## TG 14:0_14:0_18:1

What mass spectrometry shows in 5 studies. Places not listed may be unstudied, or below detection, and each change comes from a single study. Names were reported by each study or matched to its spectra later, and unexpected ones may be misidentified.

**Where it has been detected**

- right ventricle (Ovis aries)	2 studies
- blood plasma (Homo sapiens)	1 study
- lung (Mus musculus)	1 study
- lung (Mus musculus with Mycobacterium tuberculosis)	1 study
- liver (Mus musculus)	1 study